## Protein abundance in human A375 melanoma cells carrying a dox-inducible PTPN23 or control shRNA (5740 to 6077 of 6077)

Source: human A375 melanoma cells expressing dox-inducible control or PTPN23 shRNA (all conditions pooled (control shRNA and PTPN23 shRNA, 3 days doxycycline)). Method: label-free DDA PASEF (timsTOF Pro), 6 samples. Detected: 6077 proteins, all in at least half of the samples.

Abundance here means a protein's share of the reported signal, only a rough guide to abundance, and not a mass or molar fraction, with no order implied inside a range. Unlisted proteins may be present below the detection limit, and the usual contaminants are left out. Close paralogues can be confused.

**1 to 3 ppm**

| Symbol | Name |
| --- | --- |
| AAMDC | Mth938 domain-containing protein |
| ACTN2 | Alpha-actinin-2 |
| ACYP2 | Acylphosphatase-2 |
| ADCY3 | Adenylate cyclase type 3 |
| ADNP2 | Activity-dependent neuroprotector homeobox protein 2 |
| AMMECR1L | AMMECR1-like protein |
| ANKIB1 | Ankyrin repeat and IBR domain-containing protein 1 |
| ANTXR2 | Anthrax toxin receptor 2 |
| AP3M2 | AP-3 complex subunit mu-2 |
| AP5S1 | AP-5 complex subunit sigma-1 |
| APAF1 | Apoptotic protease-activating factor 1 |
| ARSL | Arylsulfatase L |
| ASB7 | Ankyrin repeat and SOCS box protein 7 |
| ATF7 | Cyclic AMP-dependent transcription factor ATF-7 |
| ATG4C | Cysteine protease ATG4C |
| ATP5IF1 | ATPase inhibitor, mitochondrial |
| BACH1 | Transcription regulator protein BACH1 |
| BLOC1S2 | Biogenesis of lysosome-related organelles complex 1 subunit 2 |
| BRD1 | Bromodomain-containing protein 1 |
| BTN2A1 | Butyrophilin subfamily 2 member A1 |
| C2CD5 | C2 domain-containing protein 5 |
| C2orf76 | UPF0538 protein C2orf76 |
| CCDC102A | Coiled-coil domain-containing protein 102A |
| CDK10 | Cyclin-dependent kinase 10 |
| CEP350 | Centrosome-associated protein 350 |
| CEP78 | Centrosomal protein of 78 kDa |
| CHD3 | Chromodomain-helicase-DNA-binding protein 3 |
| CHD6 | Chromodomain-helicase-DNA-binding protein 6 |
| CLCN6 | H(+)/Cl(-) exchange transporter 6 |
| CLN3 | Battenin |
| CLOCK | Circadian locomoter output cycles protein kaput |
| COA1 | Cytochrome c oxidase assembly factor 1 homolog |
| DCAF11 | DDB1- and CUL4-associated factor 11 |
| DDHD2 | Triacylglycerol hydrolase DDHD2 |
| DFFB | DNA fragmentation factor subunit beta |
| DGKZ | Diacylglycerol kinase zeta |
| DNAJC14 | DnaJ homolog subfamily C member 14 |
| DOLPP1 | Dolichyldiphosphatase 1 |
| EEF2K | Eukaryotic elongation factor 2 kinase |
| EIF4ENIF1 | Eukaryotic translation initiation factor 4E transporter |
| ELAVL2 | ELAV-like protein 2 |
| ELF1 | ETS-related transcription factor Elf-1 |
| EPHA6 | Ephrin type-A receptor 6 |
| ESS2 | Splicing factor ESS-2 homolog |
| FHIP1B | FHF complex subunit HOOK-interacting protein 1B |
| FKRP | Ribitol 5-phosphate transferase FKRP |
| FMC1 | Protein FMC1 homolog |
| FMNL1 | Formin-like protein 1 |
| FNBP1L | Formin-binding protein 1-like |
| FYTTD1 | UAP56-interacting factor |
| GAN | Gigaxonin |
| GPSM2 | G-protein-signaling modulator 2 |
| HEATR5A | HEAT repeat-containing protein 5A |
| HEG1 | Protein HEG homolog 1 |
| HMGXB4 | HMG domain-containing protein 4 |
| HOXB8 | Homeobox protein Hox-B8 |
| IFITM2 | Interferon-induced transmembrane protein 2 |
| IFT70A | Intraflagellar transport protein 70A |
| IGSF3 | Immunoglobulin superfamily member 3 |
| INPP4A | Inositol polyphosphate-4-phosphatase type I A |
| IPPK | Inositol-pentakisphosphate 2-kinase |
| ITGA1 | Integrin alpha-1 |
| ITGB1BP1 | Integrin beta-1-binding protein 1 |
| KIF4B | Chromosome-associated kinesin KIF4B |
| KMT2B | Histone-lysine N-methyltransferase 2B |
| L3MBTL2 | Lethal(3)malignant brain tumor-like protein 2 |
| LDB1 | LIM domain-binding protein 1 |
| LDHC | L-lactate dehydrogenase C chain |
| LIMD1 | LIM domain-containing protein 1 |
| LIN54 | Protein lin-54 homolog |
| LRCH2 | Leucine-rich repeat and calponin homology domain-containing protein 2 |
| LRCH3 | DISP complex protein LRCH3 |
| MAGEA12 | Melanoma-associated antigen 12 |
| MAGEA2 | Melanoma-associated antigen 2 |
| MARF1 | Meiosis regulator and mRNA stability factor 1 |
| MBD1 | Methyl-CpG-binding domain protein 1 |
| MCM8 | DNA helicase MCM8 |
| MED13 | Mediator of RNA polymerase II transcription subunit 13 |
| METTL17 | Ribosome assembly protein METTL17, mitochondrial |
| MFSD10 | Major facilitator superfamily domain-containing protein 10 |
| MINK1 | Misshapen-like kinase 1 |
| MITF | Microphthalmia-associated transcription factor |
| MTFMT | Methionyl-tRNA formyltransferase, mitochondrial |
| MTMR10 | Myotubularin-related protein 10 |
| NAB1 | NGFI-A-binding protein 1 |
| NBEAL2 | Neurobeachin-like protein 2 |
| NEMP1 | Nuclear envelope integral membrane protein 1 |
| OBI1 | ORC ubiquitin ligase 1 |
| PGK2 | Phosphoglycerate kinase 2 |
| PHAF1 | Phagosome assembly factor 1 |
| PHKB | Phosphorylase b kinase regulatory subunit beta |
| PIGO | GPI ethanolamine phosphate transferase 3, catalytic subunit |
| PITPNC1 | Cytoplasmic phosphatidylinositol transfer protein 1 |
| PNPLA8 | Calcium-independent phospholipase A2-gamma |
| POLR3H | DNA-directed RNA polymerase III subunit RPC8 |
| POM121 | Nuclear envelope pore membrane protein POM 121 |
| POMGNT1 | Protein O-linked-mannose beta-1,2-N-acetylglucosaminyltransferase 1 |
| PPOX | Protoporphyrinogen oxidase |
| PRKAA2 | 5'-AMP-activated protein kinase catalytic subunit alpha-2 |
| PRKAG2 | 5'-AMP-activated protein kinase subunit gamma-2 |
| PRKD1 | Serine/threonine-protein kinase D1 |
| PRKD3 | Serine/threonine-protein kinase D3 |
| PROS1 | Vitamin K-dependent protein S |
| PTPRG | Receptor-type tyrosine-protein phosphatase gamma |
| QSOX1 | Sulfhydryl oxidase 1 |
| R3HDM4 | R3H domain-containing protein 4 |
| RAB15 | Ras-related protein Rab-15 |
| RBM38 | RNA-binding protein 38 |
| RBM47 | RNA-binding protein 47 |
| RGP1 | RAB6A-GEF complex partner protein 2 |
| RLIM | E3 ubiquitin-protein ligase RLIM |
| RPAP2 | Putative RNA polymerase II subunit B1 CTD phosphatase RPAP2 |
| SECISBP2 | Selenocysteine insertion sequence-binding protein 2 |
| SEMA3B | Semaphorin-3B |
| SETMAR | Histone-lysine N-methyltransferase SETMAR |
| SFMBT1 | Scm-like with four MBT domains protein 1 |
| SHFL | Shiftless antiviral inhibitor of ribosomal frameshifting protein |
| SIX1 | Homeobox protein SIX1 |
| SLC31A1 | High affinity copper uptake protein 1 |
| SLC39A10 | Zinc transporter ZIP10 |
| SMYD3 | Histone-lysine N-methyltransferase SMYD3 |
| SREBF1 | Sterol regulatory element-binding protein 1 |
| ST3GAL1 | CMP-N-acetylneuraminate-beta-galactosamide-alpha-2,3-sialyltransferase 1 |
| SYNJ2 | Synaptojanin-2 |
| TAB2 | TGF-beta-activated kinase 1 and MAP3K7-binding protein 2 |
| TAF9B | Transcription initiation factor TFIID subunit 9B |
| TBC1D17 | TBC1 domain family member 17 |
| TCTN3 | Tectonic-3 |
| TEAD1 | Transcriptional enhancer factor TEF-1 |
| TRAF7 | E3 ubiquitin-protein ligase TRAF7 |
| TRIAP1 | TP53-regulated inhibitor of apoptosis 1 |
| TRPC4AP | Short transient receptor potential channel 4-associated protein |
| TTC38 | Tetratricopeptide repeat protein 38 |
| TYSND1 | Peroxisomal leader peptide-processing protease |
| UBE2F | NEDD8-conjugating enzyme UBE2F |
| UBE3B | Ubiquitin-protein ligase E3B |
| UNC119 | Protein unc-119 homolog A |
| UNC13D | Protein unc-13 homolog D |
| UPRT | Uracil phosphoribosyltransferase homolog |
| USP20 | Ubiquitin carboxyl-terminal hydrolase 20 |
| VANGL1 | Vang-like protein 1 |
| VGF | Neurosecretory protein VGF |
| VPS13D | Intermembrane lipid transfer protein VPS13D |
| VRK3 | Serine/threonine-protein kinase VRK3 |
| VTI1A | Vesicle transport through interaction with t-SNAREs homolog 1A |
| WDR59 | GATOR2 complex protein WDR59 |
| WWOX | WW domain-containing oxidoreductase |
| ZEB1 | Zinc finger E-box-binding homeobox 1 |
| ZER1 | Protein zer-1 homolog |
| ZFYVE27 | Protrudin |
| ZNF121 | Zinc finger protein 121 |
| ZNF277 | Zinc finger protein 277 |
| ZNF316 | Zinc finger protein 316 |
| ZNF568 | Zinc finger protein 568 |

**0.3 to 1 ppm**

| Gene name | Protein |
| --- | --- |
| ABCB1 | ATP-dependent translocase ABCB1 |
| ABL1 | Tyrosine-protein kinase ABL1 |
| ACAD10 | Acyl-CoA dehydrogenase family member 10 |
| ACTR3B | Actin-related protein 3B |
| ADARB1 | Double-stranded RNA-specific editase 1 |
| AFDN | Afadin |
| AGAP3 | Arf-GAP with GTPase, ANK repeat and PH domain-containing protein 3 |
| AHCYL2 | Adenosylhomocysteinase 3 |
| ALDH3B1 | Aldehyde dehydrogenase family 3 member B1 |
| AMOT | Angiomotin |
| APOBEC3F | DNA dC->dU-editing enzyme APOBEC-3F |
| ARSB | Arylsulfatase B |
| ASMTL | Probable bifunctional dTTP/UTP pyrophosphatase/methyltransferase protein |
| ASTE1 | Single-strand DNA endonuclease ASTE1 |
| ATP9A | Probable phospholipid-transporting ATPase IIA |
| AZI2 | 5-azacytidine-induced protein 2 |
| BCAS3 | BCAS3 microtubule associated cell migration factor |
| BCR | Breakpoint cluster region protein |
| BNIP3 | BCL2/adenovirus E1B 19 kDa protein-interacting protein 3 |
| BRPF3 | Bromodomain and PHD finger-containing protein 3 |
| BST1 | ADP-ribosyl cyclase/cyclic ADP-ribose hydrolase 2 |
| BTRC | F-box/WD repeat-containing protein 1A |
| C1orf198 | Uncharacterized protein C1orf198 |
| C6orf89 | Bombesin receptor-activated protein C6orf89 |
| C9orf85 | Uncharacterized protein C9orf85 |
| CADM1 | Cell adhesion molecule 1 |
| CCNL2 | Cyclin-L2 |
| CDK17 | Cyclin-dependent kinase 17 |
| CEP164 | Centrosomal protein of 164 kDa |
| CHST12 | Carbohydrate sulfotransferase 12 |
| CLCN2 | Chloride channel protein 2 |
| COL4A1 | Collagen alpha-1(IV) chain |
| CORO2B | Coronin-2B |
| CPNE2 | Copine-2 |
| CRISPLD1 | Cysteine-rich secretory protein LCCL domain-containing 1 |
| CRMP1 | Dihydropyrimidinase-related protein 1 |
| CROCC | Rootletin |
| CRYL1 | Lambda-crystallin homolog |
| CYTH2 | Cytohesin-2 |
| DCAF6 | DDB1- and CUL4-associated factor 6 |
| DDR1 | Epithelial discoidin domain-containing receptor 1 |
| DENND5B | DENN domain-containing protein 5B |
| DHRS13 | Dehydrogenase/reductase SDR family member 13 |
| DHX34 | Probable ATP-dependent RNA helicase DHX34 |
| DIAPH3 | Protein diaphanous homolog 3 |
| DLG3 | Disks large homolog 3 |
| DMD | Dystrophin |
| DNAJC1 | DnaJ homolog subfamily C member 1 |
| DNM3 | Dynamin-3 |
| EP300 | Histone acetyltransferase p300 |
| EPN2 | Epsin-2 |
| ERRFI1 | ERBB receptor feedback inhibitor 1 |
| EXOC6B | Exocyst complex component 6B |
| EXT1 | Exostosin-1 |
| FAM120C | Constitutive coactivator of PPAR-gamma-like protein 2 |
| FCSK | L-fucose kinase |
| FHL1 | Four and a half LIM domains protein 1 |
| FLI1 | Friend leukemia integration 1 transcription factor |
| FLYWCH1 | FLYWCH-type zinc finger-containing protein 1 |
| GBA2 | Non-lysosomal glucosylceramidase |
| GLDC | Glycine dehydrogenase (decarboxylating), mitochondrial |
| GMEB2 | Glucocorticoid modulatory element-binding protein 2 |
| GPCPD1 | Glycerophosphocholine phosphodiesterase GPCPD1 |
| HAPLN1 | Hyaluronan and proteoglycan link protein 1 |
| HAUS3 | HAUS augmin-like complex subunit 3 |
| HOMER1 | Homer protein homolog 1 |
| HPS5 | BLOC-2 complex member HPS5 |
| HSF4 | Heat shock factor protein 4 |
| HSPA12A | Heat shock 70 kDa protein 12A |
| HSPBAP1 | HSPB1-associated protein 1 |
| IGFBP2 | Insulin-like growth factor-binding protein 2 |
| IRF2 | Interferon regulatory factor 2 |
| KANSL1 | KAT8 regulatory NSL complex subunit 1 |
| KAT2B | Histone acetyltransferase KAT2B |
| KAT6A | Histone acetyltransferase KAT6A |
| KDM3A | Lysine-specific demethylase 3A |
| KDM4B | Lysine-specific demethylase 4B |
| KDM5A | Lysine-specific demethylase 5A |
| KDM5B | Lysine-specific demethylase 5B |
| KLHL15 | Kelch-like protein 15 |
| LAMA4 | Laminin subunit alpha-4 |
| LARP1B | La-related protein 1B |
| LCP1 | Plastin-2 |
| LONP2 | Lon protease homolog 2, peroxisomal |
| LPIN2 | Phosphatidate phosphatase LPIN2 |
| LRCH4 | Leucine-rich repeat and calponin homology domain-containing protein 4 |
| LRP6 | Low-density lipoprotein receptor-related protein 6 |
| LRRC1 | Leucine-rich repeat-containing protein 1 |
| MACO1 | Macoilin |
| MAFK | Transcription factor MafK |
| MAP3K2 | Mitogen-activated protein kinase kinase kinase 2 |
| MARCHF6 | E3 ubiquitin-protein ligase MARCHF6 |
| MFGE8 | Lactadherin |
| MGA | MAX gene-associated protein |
| MLYCD | Malonyl-CoA decarboxylase, mitochondrial |
| MPP2 | MAGUK p55 subfamily member 2 |
| MRC2 | C-type mannose receptor 2 |
| MRTFB | Myocardin-related transcription factor B |
| MTMR3 | Phosphatidylinositol-3,5-bisphosphate 3-phosphatase MTMR3 |
| MX2 | Interferon-induced GTP-binding protein Mx2 |
| NCK2 | Cytoplasmic protein NCK2 |
| NDUFAF6 | NADH dehydrogenase (ubiquinone) complex I, assembly factor 6 |
| NEURL4 | Neuralized-like protein 4 |
| NOTCH1 | Neurogenic locus notch homolog protein 1 |
| NRBF2 | Nuclear receptor-binding factor 2 |
| NUDT10 | Diphosphoinositol polyphosphate phosphohydrolase 3-alpha |
| OAS2 | 2'-5'-oligoadenylate synthase 2 |
| ODF2 | Outer dense fiber protein 2 |
| OSBPL5 | Oxysterol-binding protein-related protein 5 |
| OTUD3 | OTU domain-containing protein 3 |
| PANK1 | Pantothenate kinase 1 |
| PARS2 | Probable proline--tRNA ligase, mitochondrial |
| PIGA | Phosphatidylinositol N-acetylglucosaminyltransferase subunit A |
| PLAT | Tissue-type plasminogen activator |
| PLEKHA1 | Pleckstrin homology domain-containing family A member 1 |
| PLTP | Phospholipid transfer protein |
| POU3F3 | POU domain, class 3, transcription factor 3 |
| PTPRE | Receptor-type tyrosine-protein phosphatase epsilon |
| R3HCC1L | Coiled-coil domain-containing protein R3HCC1L |
| R3HDM1 | R3H domain-containing protein 1 |
| RAB11FIP1 | Rab11 family-interacting protein 1 |
| RAB27A | Ras-related protein Rab-27A |
| RAPGEF2 | Rap guanine nucleotide exchange factor 2 |
| RIC1 | Guanine nucleotide exchange factor subunit RIC1 |
| RLBP1 | Retinaldehyde-binding protein 1 |
| RNASET2 | Ribonuclease T2 |
| RSPRY1 | RING finger and SPRY domain-containing protein 1 |
| RUBCN | Run domain Beclin-1-interacting and cysteine-rich domain-containing protein |
| SAMD9L | Sterile alpha motif domain-containing protein 9-like |
| SASS6 | Spindle assembly abnormal protein 6 homolog |
| SCAP | Sterol regulatory element-binding protein cleavage-activating protein |
| SESN2 | Sestrin-2 |
| SGMS2 | Phosphatidylcholine:ceramide cholinephosphotransferase 2 |
| SH2B3 | SH2B adapter protein 3 |
| SHROOM4 | Protein Shroom4 |
| SIK2 | Serine/threonine-protein kinase SIK2 |
| SLC25A44 | Solute carrier family 25 member 44 |
| SLC27A1 | Long-chain fatty acid transport protein 1 |
| SMARCAL1 | SWI/SNF-related matrix-associated actin-dependent regulator of chromatin subfamily A-like protein 1 |
| SNAPC3 | snRNA-activating protein complex subunit 3 |
| SNX30 | Sorting nexin-30 |
| SPG11 | Spatacsin |
| SPIRE1 | Protein spire homolog 1 |
| ST7 | Suppressor of tumorigenicity 7 protein |
| STAT5A | Signal transducer and activator of transcription 5A |
| TCF12 | Transcription factor 12 |
| TECPR1 | Tectonin beta-propeller repeat-containing protein 1 |
| TFAP2B | Transcription factor AP-2-beta |
| TLE3 | Transducin-like enhancer protein 3 |
| TMEM161A | Transmembrane protein 161A |
| TMOD2 | Tropomodulin-2 |
| TNFAIP3 | Tumor necrosis factor alpha-induced protein 3 |
| TNRC6A | Trinucleotide repeat-containing gene 6A protein |
| TNS1 | Tensin-1 |
| TOR2A | Torsin-2A |
| TRIB3 | Tribbles homolog 3 |
| TXNDC15 | Thioredoxin domain-containing protein 15 |
| TYK2 | Non-receptor tyrosine-protein kinase TYK2 |
| UBR3 | E3 ubiquitin-protein ligase UBR3 |
| USP13 | Ubiquitin carboxyl-terminal hydrolase 13 |
| VAMP3 | Vesicle-associated membrane protein 3 |
| WASHC2A | WASH complex subunit 2A |
| WDR47 | WD repeat-containing protein 47 |
| WRAP73 | WD repeat-containing protein WRAP73 |
| YIF1A | Protein YIF1A |
| ZBTB43 | Zinc finger and BTB domain-containing protein 43 |
| ZFYVE1 | Zinc finger FYVE domain-containing protein 1 |
| ZMAT5 | Zinc finger matrin-type protein 5 |
| ZMIZ2 | Zinc finger MIZ domain-containing protein 2 |
| ZNF507 | Zinc finger protein 507 |
| ZNF512B | Zinc finger protein 512B |

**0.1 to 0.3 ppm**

| Gene | Protein |
| --- | --- |
| B4GALT5 | Beta-1,4-galactosyltransferase 5 |
| CARD6 | Caspase recruitment domain-containing protein 6 |
| GNA12 | Guanine nucleotide-binding protein subunit alpha-12 |
| HNRNPA1L2 | Heterogeneous nuclear ribonucleoprotein A1-like 2 |
| ICE1 | Little elongation complex subunit 1 |
| PXDN | Peroxidasin homolog |
| RAB11A | Ras-related protein Rab-11A |
| RNF169 | E3 ubiquitin-protein ligase RNF169 |
| TYW1 | S-adenosyl-L-methionine-dependent tRNA 4-demethylwyosine synthase TYW1 |
| TYW1B | S-adenosyl-L-methionine-dependent tRNA 4-demethylwyosine synthase TYW1B |
| UBA52 | Ubiquitin-ribosomal protein eL40 fusion protein |
| ZNF90 | Zinc finger protein 90 |

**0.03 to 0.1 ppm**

| Gene | Name |
| --- | --- |
| DALRD3 | DALR anticodon-binding domain-containing protein 3 |